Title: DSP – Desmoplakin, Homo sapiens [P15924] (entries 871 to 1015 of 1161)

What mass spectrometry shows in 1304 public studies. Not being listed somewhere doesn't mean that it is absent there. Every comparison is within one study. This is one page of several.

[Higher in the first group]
* ionizing radiation-induced senescence vs proliferating cells [human hTERT RPE-1 retinal pigment epithelial cells]: 1.8× (n=4)
* induced hepatocytes vs iPSCs, both control [induced hepatocytes differentiated from human iPSCs in culture vs human induced pluripotent stem cells]: 2× (n=5)
* pro-fibrotic conditions (no bFGF, higher seeding density) vs control (bFGF) [decellularized extracellular matrix deposited by iPSC-derived cardiac fibroblasts]: 4.4× (n=3)
* day 60 vs day 5 of maturation, wild type [human iPSC-derived cardiomyocytes]: 2.5× (n=3)
* day 17 of differentiation vs day 0 [human induced pluripotent stem cells differentiated into keratinocytes in culture]: 8.8× (n=5)
* day 14 of neuronal differentiation vs undifferentiated iPSCs [human KOLF2.1J iPSCs differentiated into neurons in culture]: 2.4× (n=5)
* day 4 of differentiation vs day 0 iPSCs [human Ff-I01 iPSCs differentiated into hepatocyte-like cells in 2D culture]: 3.8× (n=2)
* day 7 of differentiation vs day 0 iPSCs [human Ff-I01 iPSCs differentiated into hepatocyte-like cells in 2D culture]: 6.1× (n=3)
* day 9 of differentiation vs day 0 iPSCs [human Ff-I01 iPSCs differentiated into hepatocyte-like cells in 2D culture]: 9.1× (n=3)
* day 11 of differentiation vs day 0 iPSCs [human Ff-I01 iPSCs differentiated into hepatocyte-like cells in 2D culture]: 7.9× (n=3); this study has 3 more such comparisons
* erdafitinib-resistant vs parental [human JMSU1 bladder cancer cells]: 3.1× (n=3)
* chromophobe renal cell carcinoma tumour vs adjacent healthy kidney tissue [adjacent non-tumour kidney tissue from patients with chromophobe renal cell carcinoma]: 5.3× (n=10)
* TGF-β for 48 h (samples labelled tgfb_1ug) vs untreated [primary human kidney proximal tubular epithelial cells (hTECs) expanded in culture]: 1.4× (n=3)
* TGF-β for 48 h (samples labelled tgfb_2ug) vs untreated [primary human kidney proximal tubular epithelial cells (hTECs) expanded in culture]: 1.4× (n=3)
* hepatocellular carcinoma tumor vs adjacent non-tumor tissue [liver tissue from patients with hepatocellular carcinoma]: 1.6× (n=124)
* apalutamide-resistant vs parental [human LNCaP prostate cancer cells grown in 2D culture]: 2.3× (n=3)
* bicalutamide-resistant vs parental [human LNCaP prostate cancer cells grown as 3D organoids in matrix]: 1.6× (n=4)
* lung tumor vs normal tumor-adjacent tissue [lung tissue of non-small cell lung cancer patients]: 2.4× (n=25)
* CL1-5 cell line vs CL1-0 cell line [membrane proteins from human lung adenocarcinoma cell lines]: 2.4× (n=3)
* fibrotic uninvolved airways vs non-fibrotic control airways [airway cells laser-microdissected from human lung tissue sections]: 4.9× (n=6)
* squamous cell carcinoma vs adenocarcinoma [early-stage non-small cell lung cancer tumours]: 2.2× (n=32)
* large cell neuroendocrine carcinoma vs adenocarcinoma [early-stage non-small cell lung cancer tumours]: 1.4× (n=10)
* squamous cell carcinoma vs adenocarcinoma [primary non-small cell lung tumours from patients]: 15× (n=24)
* TGFb vs serum-free medium alone [human LX2 hepatic stellate cells]: 2.7× (n=3)
* 25% cell-free amniotic fluid vs none, both with TGFb [human LX2 hepatic stellate cells]: 1.6× (n=3)
* classical Hodgkin lymphoma cells vs germinal centre B cells [laser-microdissected cells from FFPE lymph node tissue of a patient with composite lymphoma]: 2.6× (n=4, technical repeats)
* classical Hodgkin lymphoma cells vs small lymphocytic lymphoma cells [laser-microdissected cells from FFPE lymph node tissue of a patient with composite lymphoma]: 2.5× (n=4, technical repeats)
* NEDD4 siRNA knockdown vs control siRNA [human MDA-MB-231 breast cancer cells]: 1.5× (n=3)
* palbociclib (7 days) vs DMSO, in serum-containing medium [human MDA-MB-231 breast cancer cells]: 1.9× (n=2)
* palbociclib (7 days) vs DMSO, serum-free medium for the last 24 h [human MDA-MB-231 breast cancer cells]: 1.9× (n=3)
* radioresistant vs parental (radiosensitive) [human MDA-MB-231 triple-negative breast cancer cells]: 1.9× (n=3)
* 100 nM crenolanib vs DMSO control [extracellular vesicles secreted by human MOLM-14 acute myeloid leukemia cells]: 1.7× (n=3)
* 10 nM crenolanib plus 50 nM HPI-1 vs DMSO control [extracellular vesicles secreted by human MOLM-14 acute myeloid leukemia cells]: 1.3× (n=3)
* acinar cell carcinoma vs normal [formalin-fixed paraffin-embedded pancreas tissue from people]: 5.8× (n=9)
* pancreatoblastoma vs normal [formalin-fixed paraffin-embedded pancreas tissue from people]: 5.2× (n=9)
* day 59 duct-like organoids vs day 13 pancreatic progenitors [pancreatic cells differentiated in vitro from human embryonic stem cell line HUES8]: 1.3× (n=3)
* long-term zinc treatment vs untreated [human PC-3 prostate cancer cells]: 2.7× (n=3)
* 6 months after non-surgical periodontal treatment vs before treatment [saliva of adults with stage III grade C periodontitis]: 1.6× (n=10)
* 8 weeks of resistance training vs before training, type II fibers [pooled type II muscle fibers from skeletal muscle of women]: 1.9× (n=12)
* 2 days after wounding vs 1 day after wounding [full-thickness skin biopsies from leg wounds of healthy older adults]: 1.3× (n=14)
* miR-195-5p mimic vs negative control mimic [human SW480 colorectal cancer cells]: 1.7× (n=3)
* miR-497-5p mimic vs negative control mimic [human SW480 colorectal cancer cells]: 2× (n=3)
* 2% DMSO vs N2B27 medium without DMSO [human naive pluripotent stem cells differentiated in 2D culture toward trophectoderm]: 2.5×
* reconditioning with whole blood vs decellularized [tissue-engineered human veins]: 1.5× (n=15)
* GRASP55 knockout vs wild type [secreted proteins in culture medium of human WI-26 fibroblasts]: 1.9× (n=4)

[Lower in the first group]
* PeS-9 (4 µM, 48 h) vs DMSO vehicle [human 22Rv1 prostate cancer cells]: 1.8× (n=3)
* 22Rv1 prostate cancer cells vs benign RWPE-1 cells, both in MEM [human 22Rv1 prostate cancer cells vs human RWPE-1 benign prostate epithelial cells]: 10× (n=3)
* dBET6-resistant vs parental [human A1847 ovarian cancer cells]: 1.8× (n=4)
* PR8 wild-type influenza A virus infection vs mock [human A549 cells]: 2.5× (n=6)
* PR8 virus with NS1 F103/M106 infection vs mock [human A549 cells]: 4.8× (n=6)
* SARS-CoV-2 infection (24 h) vs mock [human A549-ACE2 cells]: 1.6× (n=4)
* Crohn's disease affected area vs control [ascending colon biopsies from pediatric patients]: 1.7× (n=32)
* ulcerative colitis affected area vs control [ascending colon biopsies from pediatric patients]: 1.7× (n=30)
* Crohn's disease affected area vs non-affected area [ascending colon biopsies from pediatric patients]: 2× (n=32)
* BT-549 triple-negative breast cancer cells vs non-tumorigenic MCF-10A cells [human BT-549 breast cancer cells vs human MCF-10A breast epithelial cells]: 410× (n=9)
* day 25 vs day 0 of differentiation [human cerebral organoids derived from stem cells]: 2.7× (n=4)
* day 43 vs day 0 of differentiation [human cerebral organoids derived from stem cells]: 3.2× (n=4)
* day 70 vs day 0 of differentiation [human cerebral organoids derived from stem cells]: 3.3× (n=4)
* day 120 vs day 0 of differentiation [human cerebral organoids derived from stem cells]: 3.5× (n=4)
* cortical organoids (IDMA medium) vs undifferentiated iPSCs [10-week cortical organoids differentiated from human induced pluripotent stem cells vs human induced pluripotent stem cells (UCLiOO017-A-1 line)]: quantified only in iPSC (n=3)
* FBL knockdown vs scrambled control, 48 h [cultured human cells]: 1.9× (n=3)
* FBL knockdown vs scrambled control, 96 h [cultured human cells]: 1.7× (n=3)
* cysteine vs untreated [human cultured cells]: 1.9× (n=3)
* conversion into adipocyte-like cells vs non-converted fibroblasts [normal human dermal fibroblasts cultured in vitro]: 3.1× (n=6)
* 14 days of differentiation (PBS) vs undifferentiated [human neural stem cells differentiated in culture for 14 days vs human neural stem cells in culture]: 2.7× (n=3)
* 3D bioreactor vs 2D plate culture, exomeres [conditioned medium of human DiFi colorectal cancer cells]: 4.9× (n=3)
* active eosinophilic esophagitis vs controls without active disease [esophageal biopsies from people]: 1.6× (n=15)
* Barrett's esophagus vs normal esophagus [esophageal biopsies from humans]: 15× (n=5)
* invasive carcinoma vs FOXJ1-negative epithelium [laser-microdissected epithelial cells from human fallopian tube lesions and high-grade serous carcinoma]: 1.6× (n=6)
* HSV-1 infection 36 h vs 0 h [human gingival fibroblasts cultured in vitro]: 1.5× (n=3)
* gefitinib-resistant HCC827/GR vs parental HCC827 [human HCC827 lung adenocarcinoma cells]: 3.3× (n=3)
* auranofin vs untreated control [human HCT116 colorectal carcinoma cells]: 2.1× (n=3)
* MRPS27 knockout vs wild type [human HEK293 cells]: 4.6× (n=4)
* MRPS31 knockout vs wild type [human HEK293 cells]: 2.2× (n=4)
* GTPBP8 knockout vs wild type [mitochondria isolated from human HEK293 cells]: 1.7× (n=3)
* BI03058451 (1 µM, 24 h) vs DMSO [human HEK293 cells]: 1.8× (n=3)
* CC-885 (1 µM, 24 h) vs DMSO [human HEK293 cells]: 1.7× (n=3)
* OX40L overexpression vs wild type [human HEK293T cells]: 1.6× (n=4)
* cysteine-free medium vs complete medium (24 h) [human HEK293T cells]: 1.8× (n=4)
* HNF4A DNA-binding domain deletion vs wild type, at day 9 [hepatic progenitor cells (day 9 of differentiation) derived from human embryonic stem cells]: 1.7× (n=4)
* acetaminophen plus interleukin-6 vs interleukin-6 alone [human HepG2 hepatoma cells]: 2.5× (n=3)
* diclofenac plus interleukin-6 vs interleukin-6 alone [human HepG2 hepatoma cells]: 1.6× (n=3)
* narciclasine (24 h) vs DMSO [human HMC3 microglial cells]: 2.5× (n=3)
* Torin2 (24 h) vs DMSO [human HMC3 microglial cells]: 1.7× (n=3)
* PLD3 knockout vs wild type [human HMC3 microglia cells]: 1.7× (n=3)
* replicative senescent vs proliferative, both ATP-supplemented [NP-40-insoluble fraction of human IMR90 lung fibroblasts]: 2.5× (n=4)
* replicative senescent vs proliferative [total lysate of human IMR90 lung fibroblasts]: 2.3× (n=4)
* Inflachromene (5 days) vs untreated [proliferative early-passage human IMR90 lung fibroblasts]: 2.5× (n=3)
* replicative senescent vs proliferative cells [human IMR90 lung fibroblasts]: 2.6× (n=4)
* replicative senescence vs proliferative cells [human IMR90 lung fibroblasts]: 1.6× (n=4)
* replicative senescence vs proliferative, both treated with 8 uM Bortezomib for 4 h [human IMR90 lung fibroblasts]: 1.6× (n=4)
* Ngn2-induced neurons (18 days) vs hiPSCs [human hiPSC-derived Ngn2-induced neurons vs human hiPSCs]: 6.5× (n=2)
* day 7 of neuronal induction vs undifferentiated iPSCs [human iPSC-derived cells carrying doxycycline-inducible NGN2, cultured feeder-free]: 12× (n=3)
* day 14 of neuronal induction vs undifferentiated iPSCs [human iPSC-derived cells carrying doxycycline-inducible NGN2, cultured feeder-free]: 11× (n=3)
* iPSC 201B7 vs parental dermal fibroblasts [human induced pluripotent stem cells 201B7 vs human dermal fibroblasts HDF1388 in culture]: 1.7× (n=3)
* lesional vs non-lesional skin of psoriasis patients [laser-microdissected inner epidermis (excluding stratum corneum) of human skin biopsies]: 1.7× (n=8)
* lesional psoriasis skin vs healthy control skin [laser-microdissected inner epidermis (excluding stratum corneum) of human skin biopsies]: 1.8× (n=8)
* day 3 of neuronal differentiation vs undifferentiated iPSCs [human KOLF2.1J iPSCs differentiated into neurons in culture]: 3.8× (n=5)
* day 1 vs day 0 of doxycycline-induced NGN3 differentiation [human NGN3-inducible iPSC-derived neurons (NGN3m line) differentiated in culture]: 2× (n=3)
* day 3 vs day 0 of doxycycline-induced NGN3 differentiation [human NGN3-inducible iPSC-derived neurons (NGN3m line) differentiated in culture]: 7.3× (n=3)
* day 5 vs day 0 of doxycycline-induced NGN3 differentiation [human NGN3-inducible iPSC-derived neurons (NGN3m line) differentiated in culture]: 16× (n=3)
* day 5 vs day 3 of doxycycline-induced NGN3 differentiation [human NGN3-inducible iPSC-derived neurons (NGN3m line) differentiated in culture]: 2.2× (n=3)
* chronic BRAF-inhibitor resistant vs parental, both DMSO-treated [human K029A melanoma cells]: 2.3× (n=3)
* day 34 vs day 22 of differentiation [kidney organoids differentiated from human induced pluripotent stem cells]: 3.3× (n=3)
* differentiation day 1 (24 h) vs proliferating myoblasts (day -1) [immortalized human KM155C25 skeletal muscle satellite cells]: 1.3× (n=3)
* hepatocellular carcinoma vs intrahepatic cholangiocarcinoma on normal liver [fresh-frozen tumour tissue from patients with liver or bile duct cancers]: 3.4× (n=6)
* LNCaP prostate cancer cells vs benign RWPE-1 cells, both in MEM [human LNCaP prostate cancer cells vs human RWPE-1 benign prostate epithelial cells]: 9.2× (n=3)
* transformed M1B26 cells vs MCF10A cells [FACS-sorted green-labelled human M1B26 cells (transformed MCF10A derivative) vs FACS-sorted red-labelled human MCF10A breast epithelial cells]: 1.6× (n=5)
* TGF-β1 (10 days) vs untreated [human MCF10A cells]: 1.8× (n=2)
* tamoxifen-resistant (TAMR) vs parental, both serum-starved and unstimulated [human MCF7 breast cancer cells]: 2× (n=3)
* Melbourne Medium vs conventional DMEM, both in 2D culture [human MDA-MB-231 breast cancer cells]: 1.9× (n=4)
* actinomycin D (18 h) vs untreated [human MDA-MB-231 breast cancer cells]: 1.7× (n=5)
* MDA-MB-231 triple-negative breast cancer cells vs non-tumorigenic MCF-10A cells [human MDA-MB-231 breast cancer cells vs human MCF-10A breast epithelial cells]: 14× (n=9)
* CD44 siRNA knockdown vs control [human MDA-MB-468 breast cancer cells]: 1.3× (n=3)
* formalin-fixed paraffin-embedded vs fresh frozen preservation [WHO grade I meningioma tumour tissue from patients]: 3.6× (n=8)
* day 2 vs day 0 of adipogenic induction, no inhibitor [human mesenchymal stem cells during induced adipogenic differentiation]: 1.9× (n=3)
* IFN-γ (48 h) vs no IFN-γ, both with PTP4A1 siRNA [human NCI-H1944 lung adenocarcinoma cells]: 1.4× (n=3)
* day 21 neural stem cells vs day 0 iPSCs [3D neural stem cell spheroids derived from human SBAD2 iPSCs by neural induction vs human SBAD2 induced pluripotent stem cells]: quantified only in hiPSC D0 (n=5)
* vvDD-IL2 vaccinia virus infection vs mock [human PANC-1 pancreatic carcinoma cells]: 1.4× (n=4)
* PC3 prostate cancer cells vs benign RWPE-1 cells, both in MEM [human PC3 prostate cancer cells vs human RWPE-1 benign prostate epithelial cells]: 5.7× (n=3)
* STAU1 knockdown vs control [human RD embryonal rhabdomyosarcoma cells]: 35× (n=3)
* enlarged cells vs contact-inhibited cells, both in palbociclib for 6 days [human RPE1 cells arrested in G1 with palbociclib]: 2.7× (n=3)
* 0.22 um filtration vs non-processed [stimulated whole saliva pooled from healthy adult volunteers]: quantified only in Non-processed (n=3)
* 10-fold excess cysteine vs complete medium (24 h) [human SKBR3 cells]: 2.8× (n=3)
* psoriatic lesional skin vs healthy skin [skin biopsies of human volunteers and psoriasis patients]: 1.6× (n=5)
* lesional vs normally looking skin of psoriasis patients [skin biopsies of human volunteers and psoriasis patients]: 1.7× (n=5)
* 4 days vs 0 min of differentiation [human pluripotent stem cells differentiating into cerebral organoids]: 1.3× (n=4)
* 8 days vs 0 min of differentiation [human pluripotent stem cells differentiating into cerebral organoids]: 1.6× (n=4)
* GPX1 shRNA knockdown vs non-targeting control shRNA [human T-5H-FC#1 myxoid liposarcoma model cells transduced with lentiviral shRNA, grown as adherent monolayer cultures]: 2.1× (n=3)
* TNF plus cycloheximide (24 h) vs before treatment [culture supernatant of human THP-1 cells]: 4.1× (n=4)
* DON vs untreated [human U937 promonocytic cells]: 1.4× (n=3)
* DON plus prostratin vs untreated [human U937 promonocytic cells]: 1.8× (n=3)

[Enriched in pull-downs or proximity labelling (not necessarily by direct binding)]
* KRAS G12V PhastID pull-down vs no-bait control [PhastID proximity-labeling streptavidin pull-downs from human A549 cells]: 3.3× (n=3)
* CD9-TurboID vs cytosolic TurboID, 30 min biotin [streptavidin pull-downs of biotinylated proteins from CD9-knockout human A549 lung epithelial cells]: 68× (n=3)
* CD9-TurboID vs cytosolic TurboID, 60 min biotin [streptavidin pull-downs of biotinylated proteins from CD9-knockout human A549 lung epithelial cells]: 18× (n=3)
* CD9-TurboID vs cytosolic TurboID, 240 min biotin [streptavidin pull-downs of biotinylated proteins from CD9-knockout human A549 lung epithelial cells]: 24× (n=3)
* EIF4A2-BirA-FLAG BioID vs empty BirA-FLAG BioID [human cells expressing BirA-FLAG fusion proteins, biotin-labelled proteins]: 2.2× (n=2)
* FLAG-MAPK1 pull-down vs empty vector pull-down [anti-FLAG pull-downs from human HCT116 colon cancer cells]: 3.4× (n=6)
* FLAG-HCK pull-down vs empty vector pull-down [anti-FLAG pull-downs from human HCT116 cells]: 2.6× (n=6)
* HUWE1 pull-down vs IgG control, HUWE1-WT cells [immunoprecipitates from human HCT116 cells with the wild-type HUWE1 cysteine re-introduced at the endogenous locus]: quantified only in WT HUWE1 IP (n=3)
* RPN11-tag pull-down vs untagged wild-type control, both crosslinked [streptavidin pull-downs from human HCT116 cells]: 2.1× (n=2)
* RPN11-biotin pull-down vs untagged wild-type control, not crosslinked [streptavidin pull-downs from human HCT116 cells]: 2.1× (n=2)
* FAME immunoprecipitation vs negative control immunoprecipitation [immunoprecipitates from human HEK293 cells expressing mouse FAME]: 5.7× (n=6)
* wild-type TTP-APEX2 pull-down vs GFP-APEX2 pull-down [streptavidin pull-downs of APEX2-labelled proteins from human HEK293 cells expressing APEX2-fused constructs]: 2× (n=3)
* RIPK2-miniTurbo pull-down vs GFP-miniTurbo, both DMSO [streptavidin pull-downs of miniTurbo proximity labelling in human Flp-In T-REx 293 cells]: 2× (n=3)